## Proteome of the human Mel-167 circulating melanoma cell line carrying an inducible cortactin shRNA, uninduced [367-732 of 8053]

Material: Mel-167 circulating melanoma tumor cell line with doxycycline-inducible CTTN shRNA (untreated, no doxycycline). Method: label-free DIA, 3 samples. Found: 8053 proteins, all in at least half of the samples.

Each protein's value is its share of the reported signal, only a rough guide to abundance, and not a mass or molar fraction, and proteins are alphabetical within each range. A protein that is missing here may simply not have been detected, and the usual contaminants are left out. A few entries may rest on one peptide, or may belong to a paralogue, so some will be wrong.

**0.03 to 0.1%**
Medium-chain specific acyl-CoA dehydrogenase, mitochondrial (ACADM)
Long-chain-fatty-acid--CoA ligase 1 (ACSL1)
Actin-like protein 6A (ACTL6A)
Actin-related protein 3 (ACTR3)
Adenylosuccinate synthetase isozyme 2 (ADSS2)
Activator of 90 kDa heat shock protein ATPase homolog 1 (AHSA1)
Aminoacyl tRNA synthase complex-interacting multifunctional protein 1 (AIMP1)
AH receptor-interacting protein (AIP)
Aldo-keto reductase family 1 member B1 (AKR1B1)
4-trimethylaminobutyraldehyde dehydrogenase (ALDH9A1)
Acidic leucine-rich nuclear phosphoprotein 32 family member A (ANP32A)
Acidic leucine-rich nuclear phosphoprotein 32 family member E (ANP32E)
AP-2 complex subunit alpha-1 (AP2A1)
Acylamino-acid-releasing enzyme (APEH)
Apoptosis inhibitor 5 (API5)
Apolipoprotein D (APOD)
MICOS complex subunit MIC26 (APOO)
Adenine phosphoribosyltransferase (APRT)
Coatomer subunit delta (ARCN1)
Rho guanine nucleotide exchange factor 2 (ARHGEF2)
Actin-related protein 2/3 complex subunit 1B (ARPC1B)
Actin-related protein 2/3 complex subunit 2 (ARPC2)
Actin-related protein 2/3 complex subunit 4 (ARPC4)
Acid ceramidase (ASAH1)
Aspartyl/asparaginyl beta-hydroxylase (ASPH)
Ubiquitin-like-conjugating enzyme ATG3 (ATG3)
Sodium/potassium-transporting ATPase subunit beta-3 (ATP1B3)
Sarcoplasmic/endoplasmic reticulum calcium ATPase 2 (ATP2A2)
V-type proton ATPase subunit B, brain isoform (ATP6V1B2)
B-cell receptor-associated protein 31 (BCAP31)
Ribosome biogenesis protein BRX1 homolog (BRIX1)
Uncharacterized protein C11orf98 (C11orf98)
Caldesmon (CALD1)
Cullin-associated NEDD8-dissociated protein 1 (CAND1)
Calpain small subunit 1 (CAPNS1)
Caprin-1 (CAPRIN1)
F-actin-capping protein subunit alpha-2 (CAPZA2)
Catalase (CAT)
Carbonyl reductase [NADPH] 3 (CBR3/CBR1)
T-complex protein 1 subunit epsilon (CCT5)
T-complex protein 1 subunit zeta (CCT6A)
T-complex protein 1 subunit eta (CCT7)
Cell division control protein 42 homolog (CDC42)
MICOS complex subunit MIC19 (CHCHD3)
Cytoskeleton-associated protein 4 (CKAP4)
Methylosome subunit pICln (CLNS1A)
2',3'-cyclic-nucleotide 3'-phosphodiesterase (CNP)
Procollagen galactosyltransferase 1 (COLGALT1)
Coatomer subunit alpha (COPA)
Coatomer subunit beta (COPB1)
Coatomer subunit epsilon (COPE)
Coronin-1B (CORO1B)
Cytochrome c oxidase subunit 5B, mitochondrial (COX5B)
Cytochrome c oxidase subunit 6B1 (COX6B1)
Exportin-2 (CSE1L)
Casein kinase II subunit beta (CSNK2B)
Chondroitin sulfate proteoglycan 4 (CSPG4)
Catenin alpha-1 (CTNNA1)
NADH-cytochrome b5 reductase 3 (CYB5R3)
Dolichyl-diphosphooligosaccharide--protein glycosyltransferase 48 kDa subunit (DDOST)
ATP-dependent RNA helicase DDX1 (DDX1)
ATP-dependent RNA helicase DDX18 (DDX18)
ATP-dependent RNA helicase DDX39A (DDX39A/DDX39B)
Probable ATP-dependent RNA helicase DDX46 (DDX46)
2,4-dienoyl-CoA reductase [(3E)-enoyl-CoA-producing], mitochondrial (DECR1)
Protein DEK (DEK)
Dihydrolipoyl dehydrogenase, mitochondrial (DLD)
DnaJ homolog subfamily A member 2 (DNAJA2)
DnaJ homolog subfamily B member 1 (DNAJB1)
Dynamin-2 (DNM2)
Deoxyuridine 5'-triphosphate nucleotidohydrolase, mitochondrial (DUT)
Delta(3,5)-Delta(2,4)-dienoyl-CoA isomerase, mitochondrial (ECH1)
Enoyl-CoA delta isomerase 1, mitochondrial (ECI1)
Endothelial differentiation-related factor 1 (EDF1)
Elongation factor 1-delta (EEF1D)
116 kDa U5 small nuclear ribonucleoprotein component (EFTUD2)
Eukaryotic translation initiation factor 3 subunit A (EIF3A)
Eukaryotic translation initiation factor 3 subunit B (EIF3B)
Eukaryotic translation initiation factor 3 subunit C-like protein (EIF3CL/EIF3C)
Eukaryotic translation initiation factor 3 subunit E (EIF3E)
ER membrane protein complex subunit 1 (EMC1)
Emerin (EMD)
Endoplasmic reticulum resident protein 44 (ERP44)
Electron transfer flavoprotein subunit beta (ETFB)
Fatty acid-binding protein, heart (FABP3)
rRNA 2'-O-methyltransferase fibrillarin (FBL)
Peptidyl-prolyl cis-trans isomerase FKBP10 (FKBP10)
1,4-alpha-glucan-branching enzyme (GBE1)
Stalled ribosome sensor GCN1 (GCN1)
Glyoxalase domain-containing protein 4 (GLOD4)
Golgin subfamily B member 1 (GOLGB1)
Glycerol-3-phosphate dehydrogenase, mitochondrial (GPD2)
Phospholipid hydroperoxide glutathione peroxidase GPX4 (GPX4)
Glutathione reductase, mitochondrial (GSR)
Glutathione synthetase (GSS)
GTP-binding protein 4 (GTPBP4)
Histidine--tRNA ligase, cytoplasmic (HARS1)
Hepatoma-derived growth factor (HDGF)
Vigilin (HDLBP)
Hexokinase-1 (HK1/HK2)
Signal peptide peptidase (HM13)
Heme oxygenase 2 (HMOX2)
Heterogeneous nuclear ribonucleoprotein A/B (HNRNPAB)
Heterogeneous nuclear ribonucleoprotein H (HNRNPH1/HNRNPH2)
Heterogeneous nuclear ribonucleoprotein U-like protein 2 (HNRNPUL2)
Peroxisomal multifunctional enzyme type 2 (HSD17B4)
Heat shock-related 70 kDa protein 2 (HSPA2)
Heat shock protein 105 kDa (HSPH1)
Isoleucine--tRNA ligase, mitochondrial (IARS2)
Isocitrate dehydrogenase [NADP], mitochondrial (IDH2)
Gamma-interferon-inducible protein 16 (IFI16)
Insulin-like growth factor 2 mRNA-binding protein 3 (IGF2BP3/IGF2BP1/IGF2BP2)
Integrator complex subunit 9 (INTS9)
Importin-7 (IPO7)
Inosine triphosphate pyrophosphatase (ITPA)
Lysosome-associated membrane glycoprotein 2 (LAMP2)
Leucine--tRNA ligase, cytoplasmic (LARS1)
Mitochondrial proton/calcium exchanger protein (LETM1)
Galectin-3 (LGALS3)
Galectin-3-binding protein (LGALS3BP)
Protein ERGIC-53 (LMAN1)
Lamin-B2 (LMNB2)
Leucine-rich repeat-containing protein 47 (LRRC47)
Lanosterol synthase (LSS)
Putative RNA-binding protein Luc7-like 1 (LUC7L/LUC7L2)
Melanoma-associated antigen C1 (MAGEC1)
Melanoma-associated antigen C2 (MAGEC2)
Melanoma-associated antigen D2 (MAGED2)
Amine oxidase [flavin-containing] A (MAOA/MAOB)
Mitogen-activated protein kinase 1 (MAPK1)
Methionine--tRNA ligase, cytoplasmic (MARS1)
DNA replication licensing factor MCM2 (MCM2)
DNA replication licensing factor MCM3 (MCM3)
DNA replication licensing factor MCM5 (MCM5)
Glutathione S-transferase 3, mitochondrial (MGST3)
Protein MIX23 (MIX23)
Large ribosomal subunit protein bL12m (MRPL12)
Small ribosomal subunit protein mS35 (MRPS35)
Metastasis-associated protein MTA2 (MTA2)
Myb-binding protein 1A (MYBBP1A)
Myosin-10 (MYH10)
Myosin regulatory light chain 12B (MYL12B/MYL12A)
Unconventional myosin-Va (MYO5A)
N-acetylneuraminate-9-phosphate synthase (NANS)
Alpha-soluble NSF attachment protein (NAPA)
NAD(P)H-hydrate epimerase (NAXE)
Nuclear cap-binding protein subunit 1 (NCBP1)
Cytochrome c oxidase subunit NDUFA4 (NDUFA4)
NADH-ubiquinone oxidoreductase 75 kDa subunit, mitochondrial (NDUFS1)
NADH dehydrogenase [ubiquinone] iron-sulfur protein 2, mitochondrial (NDUFS2)
NADH dehydrogenase [ubiquinone] iron-sulfur protein 3, mitochondrial (NDUFS3)
NADH dehydrogenase [ubiquinone] flavoprotein 1, mitochondrial (NDUFV1)
Protein Niban 2 (NIBAN2)
Nucleolar protein 58 (NOP58)
Sterol-4-alpha-carboxylate 3-dehydrogenase, decarboxylating (NSDHL)
RNA cytosine C(5)-methyltransferase NSUN2 (NSUN2)
Nuclear pore complex protein Nup93 (NUP93)
Dynamin-like GTPase OPA1, mitochondrial (OPA1)
Succinyl-CoA:3-ketoacid coenzyme A transferase 1, mitochondrial (OXCT1)
Bifunctional 3'-phosphoadenosine 5'-phosphosulfate synthase 1 (PAPSS1)
Poly(rC)-binding protein 3 (PCBP3/PCBP1/PCBP2)
Choline-phosphate cytidylyltransferase A (PCYT1A)
Phosphatidylethanolamine-binding protein 1 (PEBP1)
Profilin-1 (PFN1)
6-phosphogluconate dehydrogenase, decarboxylating (PGD)
6-phosphogluconolactonase (PGLS)
Procollagen-lysine,2-oxoglutarate 5-dioxygenase 2 (PLOD2)
Mitochondrial-processing peptidase subunit alpha (PMPCA)
Inorganic pyrophosphatase (PPA1)
Protein phosphatase 1G (PPM1G)
Peroxiredoxin-1 (PRDX1)
Peroxiredoxin-4 (PRDX4)
Peroxiredoxin-5, mitochondrial (PRDX5)
Phosphoserine aminotransferase (PSAT1)
Proteasome subunit alpha type-1 (PSMA1)
Proteasome subunit beta type-6 (PSMB6)
26S proteasome regulatory subunit 7 (PSMC2)
26S proteasome regulatory subunit 6A (PSMC3)
26S proteasome non-ATPase regulatory subunit 11 (PSMD11)
26S proteasome non-ATPase regulatory subunit 2 (PSMD2)
26S proteasome non-ATPase regulatory subunit 3 (PSMD3)
26S proteasome non-ATPase regulatory subunit 9 (PSMD9)
Apoptosis-associated speck-like protein containing a CARD (PYCARD)
Glycogen phosphorylase, brain form (PYGB)
Ras-related protein Rab-2A (RAB2A)
Ras-related protein Rab-6A (RAB6A/RAB6B)
UV excision repair protein RAD23 homolog B (RAD23B)
RNA-binding protein Raly (RALY)
Arginine--tRNA ligase, cytoplasmic (RARS1)
RNA-binding motif protein, X chromosome (RBMX/RBMXL1)
Radixin (RDX)
Protein RER1 (RER1)
Transforming protein RhoA (RHOA)
Ribonuclease inhibitor (RNH1)
Aminopeptidase B (RNPEP)
Replication protein A 70 kDa DNA-binding subunit (RPA1)
Large ribosomal subunit protein eL13 (RPL13)
Large ribosomal subunit protein uL13 (RPL13A)
Large ribosomal subunit protein uL22 (RPL17)
Large ribosomal subunit protein eL30 (RPL30)
Large ribosomal subunit protein uL2 (RPL8)
Dolichyl-diphosphooligosaccharide--protein glycosyltransferase subunit 2 (RPN2)
Small ribosomal subunit protein uS9 (RPS16)
Small ribosomal subunit protein eS28 (RPS28)
RNA-splicing ligase RtcB homolog (RTCB)
RuvB-like 1 (RUVBL1)
SUMO-activating enzyme subunit 1 (SAE1)
Scaffold attachment factor B1 (SAFB)
Scaffold attachment factor B2 (SAFB2/SAFB)
Sorting and assembly machinery component 50 homolog (SAMM50)
Small COPII coat GTPase SAR1A (SAR1A/SAR1B)
SAP domain-containing ribonucleoprotein (SARNP)
Protein transport protein Sec23A (SEC23A/SEC23B)
SERPINE1 mRNA-binding protein 1 (SERBP1)
Splicing factor 3A subunit 1 (SF3A1)
Splicing factor 3B subunit 2 (SF3B2)
Splicing factor, proline- and glutamine-rich (SFPQ)
Sideroflexin-1 (SFXN1)
SH3 domain-containing kinase-binding protein 1 (SH3KBP1)
Electrogenic aspartate/glutamate antiporter SLC25A12, mitochondrial (SLC25A12/SLC25A13)
Kidney mitochondrial carrier protein 1 (SLC25A30)
SWI/SNF complex subunit SMARCC2 (SMARCC2/SMARCC1)
Spermine synthase (SMS)
U2 small nuclear ribonucleoprotein B'' (SNRPB2)
Small nuclear ribonucleoprotein Sm D3 (SNRPD3)
Sorting nexin-2 (SNX2/SNX1)
SPARC (SPARC)
Signal peptidase complex subunit 1 (SPCS1)
Signal recognition particle 9 kDa protein (SRP9)
Serine/arginine-rich splicing factor 10 (SRSF10)
Serine/arginine-rich splicing factor 9 (SRSF9)
Succinate--CoA ligase [GDP-forming] subunit beta, mitochondrial (SUCLG2)
Sulfotransferase 1A1 (SULT1A1)
FACT complex subunit SPT16 (SUPT16H)
TAR DNA-binding protein 43 (TARDBP)
Threonine--tRNA ligase 1, cytoplasmic (TARS1)
Tubulin-specific chaperone A (TBCA)
Transcription elongation regulator 1 (TCERG1)
Tuftelin-interacting protein 11 (TFIP11)
Thyroid hormone receptor-associated protein 3 (THRAP3)
Mitochondrial import inner membrane translocase subunit TIM44 (TIMM44)
Transketolase (TKT)
Lamina-associated polypeptide 2, isoform alpha (TMPO)
Transportin-1 (TNPO1)
Mitochondrial import receptor subunit TOM70 (TOMM70)
Translationally-controlled tumor protein (TPT1)
tRNA methyltransferase 10 homolog C (TRMT10C)
Tubulin alpha chain-like 3 (TUBAL3/TUBA4A/TUBA1C)
Tubulin beta-4B chain (TUBB4B)
Thioredoxin reductase 1, cytoplasmic (TXNRD1)
Ubiquitin-conjugating enzyme E2 N (UBE2N)
Ubiquitin carboxyl-terminal hydrolase isozyme L5 (UCHL5)
Uridine 5'-monophosphate synthase (UMPS)
Cytochrome b-c1 complex subunit 2, mitochondrial (UQCRC2)
Ubiquitin carboxyl-terminal hydrolase 5 (USP5)
Synaptic vesicle membrane protein VAT-1 homolog (VAT1)
Non-selective voltage-gated ion channel VDAC3 (VDAC3)
Vitamin K epoxide reductase complex subunit 1 (VKORC1)
Vacuolar protein sorting-associated protein 4B (VPS4B/FIGNL1/VPS4A)
WD repeat-containing protein 36 (WDR36)
Exportin-1 (XPO1)
Exportin-T (XPOT)
X-ray repair cross-complementing protein 5 (XRCC5)
Y-box-binding protein 1 (YBX1)
14-3-3 protein eta (YWHAH)

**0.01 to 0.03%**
ATP-binding cassette sub-family D member 3 (ABCD3)
Complex I assembly factor ACAD9, mitochondrial (ACAD9)
Double-stranded RNA-specific adenosine deaminase (ADAR)
THO complex subunit 4 (ALYREF)
AP-3 complex subunit delta-1 (AP3D1)
Rho guanine nucleotide exchange factor 1 (ARHGEF1)
Actin-related protein 2/3 complex subunit 5-like protein (ARPC5L)
ATP synthase F(0) complex subunit e, mitochondrial (ATP5ME)
V-type proton ATPase catalytic subunit A (ATP6V1A)
Macrophage-capping protein (CAPG)
Calpain-1 catalytic subunit (CAPN1)
Cell cycle and apoptosis regulator protein 2 (CCAR2)
Coiled-coil domain-containing protein 50 (CCDC50)
Coatomer subunit gamma-1 (COPG1)
Coronin-1C (CORO1C)
Crk-like protein (CRKL)
Dolichyl-diphosphooligosaccharide--protein glycosyltransferase subunit DAD1 (DAD1)
ATP-dependent RNA helicase DDX19B (DDX19B)
ATP-dependent RNA helicase DHX15 (DHX15)
ATP-dependent RNA helicase DHX30 (DHX30)
DnaJ homolog subfamily B member 6 (DNAJB6/DNAJB2)
DnaJ homolog subfamily C member 3 (DNAJC3)
Probable rRNA-processing protein EBP2 (EBNA1BP2)
Enoyl-CoA hydratase, mitochondrial (ECHS1)
Eukaryotic translation initiation factor 3 subunit D (EIF3D)
Eukaryotic translation initiation factor 3 subunit G (EIF3G)
Eukaryotic translation initiation factor 5 (EIF5)
Erlin-2 (ERLIN2)
Endoplasmic reticulum resident protein 29 (ERP29)
Extended synaptotagmin-1 (ESYT1)
Peptidyl-prolyl cis-trans isomerase FKBP4 (FKBP4)
Gamma-glutamylcyclotransferase (GGCT)
GrpE protein homolog 1, mitochondrial (GRPEL1)
Glutathione S-transferase omega-1 (GSTO1)
Hexokinase-2 (HK2)
High mobility group protein B3 (HMGB3)
Hypoxanthine-guanine phosphoribosyltransferase (HPRT1)
Very-long-chain 3-oxoacyl-CoA reductase (HSD17B12)
2-hydroxyacyl-CoA lyase 2 (ILVBL)
MICOS complex subunit MIC60 (IMMT)
Importin-8 (IPO8/IPO7)
3-ketodihydrosphingosine reductase (KDSR)
Importin subunit alpha-7 (KPNA6/KPNA1)
La-related protein 1 (LARP1)
Acyl-protein thioesterase 1 (LYPLA1)
Acyl-protein thioesterase 2 (LYPLA2)
Mesencephalic astrocyte-derived neurotrophic factor (MANF)
Microsomal glutathione S-transferase 1 (MGST1)
Myeloid leukemia factor 2 (MLF2)
Protein LYRIC (MTDH)
NADH dehydrogenase [ubiquinone] 1 alpha subcomplex subunit 2 (NDUFA2)
NADH dehydrogenase [ubiquinone] 1 beta subcomplex subunit 10 (NDUFB10)
Puromycin-sensitive aminopeptidase (NPEPPS)
Neuroplastin (NPTN)
Proliferating cell nuclear antigen (PCNA)
Pyridoxal kinase (PDXK)
Xaa-Pro dipeptidase (PEPD)
Peptidyl-prolyl cis-trans isomerase NIMA-interacting 1 (PIN1)
Plastin-3 (PLS3)
Amidophosphoribosyltransferase (PPAT)
Protein kinase C delta type (PRKCD)
Peroxiredoxin-like 2A (PRXL2A)
26S proteasome regulatory subunit 4 (PSMC1)
Proteasome activator complex subunit 1 (PSME1)
Proteasome activator complex subunit 3 (PSME3)
Ras-related protein Rab-5C (RAB5C)
Ran-specific GTPase-activating protein (RANBP1)
Ran-binding protein 3 (RANBP3)
Ras-related protein Rap-1b (RAP1B)
RNA-binding protein 8A (RBM8A)
GTP-binding protein Rheb (RHEB)
Large ribosomal subunit protein eL15 (RPL15)
Large ribosomal subunit protein eL21 (RPL21)
Small ribosomal subunit protein eS24 (RPS24)
Small ribosomal subunit protein eS27 (RPS27)
Scavenger receptor class B member 1 (SCARB1)
Saccharopine dehydrogenase-like oxidoreductase (SCCPDH)
Syntenin-1 (SDCBP)
Succinate dehydrogenase [ubiquinone] flavoprotein subunit, mitochondrial (SDHA)
Splicing factor 3A subunit 3 (SF3A3)
Shootin-1 (SHTN1)
Tricarboxylate transport protein, mitochondrial (SLC25A1)
SRA stem-loop-interacting RNA-binding protein, mitochondrial (SLIRP)
U5 small nuclear ribonucleoprotein 200 kDa helicase (SNRNP200)
Small nuclear ribonucleoprotein Sm D1 (SNRPD1)
Sorcin (SRI)
Signal recognition particle receptor subunit alpha (SRPRA)
Single-stranded DNA-binding protein, mitochondrial (SSBP1)
Serine-threonine kinase receptor-associated protein (STRAP)
Calcium load-activated calcium channel (TMCO1)
Transmembrane protein 33 (TMEM33)
Transmembrane protein 45A (TMEM45A)
DNA topoisomerase 2-alpha (TOP2A/TOP2B)
Tumor protein D52 (TPD52)
Tropomyosin alpha-1 chain (TPM1)
Splicing factor U2AF 35 kDa subunit (U2AF1)
Ubiquitin-conjugating enzyme E2 L3 (UBE2L3)
UDP-glucose:glycoprotein glucosyltransferase 1 (UGGT1)
Cytochrome b-c1 complex subunit 1, mitochondrial (UQCRC1)
Ubiquitin carboxyl-terminal hydrolase 10 (USP10)
Vesicle-associated membrane protein-associated protein B/C (VAPB/VAPA)